## Leucine-rich repeat-containing G-protein coupled receptor 4 (Lgr4) in Mus musculus

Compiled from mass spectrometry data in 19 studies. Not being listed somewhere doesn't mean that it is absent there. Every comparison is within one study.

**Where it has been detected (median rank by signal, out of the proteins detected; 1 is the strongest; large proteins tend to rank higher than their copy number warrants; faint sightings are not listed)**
• intestinal crypts | no. 1500 of 4100 (1 study)
• colon | no. 3500 of 9400 (2 studies, 1000 to 5900)
• pancreatic cancer cells | no. 3300 of 7100 (1 study)
• colon epithelial cells | no. 4000 of 7700 (1 study)
• intestinal epithelial cells | no. 4000 of 7300 (1 study)
• kidney | no. 3800 of 6800 (1 study)
• colon epithelium (Mus musculus with Citrobacter rodentium) | no. 3800 of 6300 (1 study)
• mini-oocytes | no. 3900 of 6000 (1 study)
• distal colon | no. 4200 of 6000 (1 study)
• glomerulus | no. 4700 of 7200 (2 studies, 4100 to 5300)
• anterior presomitic mesoderm | no. 5000 of 7800 (1 study)
• fibroblasts | no. 5100 of 7900 (1 study)
• hepatoma cells | no. 5700 of 8600 (1 study)

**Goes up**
• wild-type C. rodentium-attached cells (6 dpi) vs uninfected — EpCAM+ colonic epithelial cells sorted from distal colon of C57BL/6 mice — 1.5× (n=3)
• CRM12 C. rodentium-attached cells (6 dpi) vs uninfected — EpCAM+ colonic epithelial cells sorted from distal colon of C57BL/6 mice — 1.6× (n=3)
• 48 h of epiblast-like cell induction vs untreated — mouse embryonic stem cells (E14TG2a) differentiated towards epiblast-like cells — 2.3× (n=4)
• 72 h of epiblast-like cell induction vs untreated — mouse embryonic stem cells (E14TG2a) differentiated towards epiblast-like cells — 2.4× (n=4)
• wild-type Citrobacter rodentium infection vs uninfected — intestinal epithelial cells isolated from the colon of mice — 1.3× (n=2)
• day 3 vs day 1 after plating, wild-type Erk1 — NIH3T3 mouse fibroblast stable clones expressing human Erk1 — 2.6× (n=3)

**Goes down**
• high-fat diet vs normal chow diet — liver of mice — 2.1× (n=8)
• Erk1 R84S vs wild-type Erk1, day 3 — NIH3T3 mouse fibroblast stable clones expressing human Erk1 — 3.4× (n=3)
• Erk1 R84H vs wild-type Erk1, day 3 — NIH3T3 mouse fibroblast stable clones expressing human Erk1 — 8.1× (n=3)